Title: PARG, Poly(ADP-ribose) glycohydrolase, Chlorocebus sabaeus

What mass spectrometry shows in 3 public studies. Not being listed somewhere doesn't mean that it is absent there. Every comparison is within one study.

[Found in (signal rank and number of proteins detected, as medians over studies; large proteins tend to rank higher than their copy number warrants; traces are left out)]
- Vero E6 cells [rank 3100 of 5100 (2 studies, 2400 to 3800)]
- Vero E6 cells (Chlorocebus sabaeus with Severe acute respiratory syndrome coronavirus 2) [rank 3100 of 5200 (2 studies, 2300 to 4000)]
- COS-7 cells [rank 4300 of 7900 (1 study)]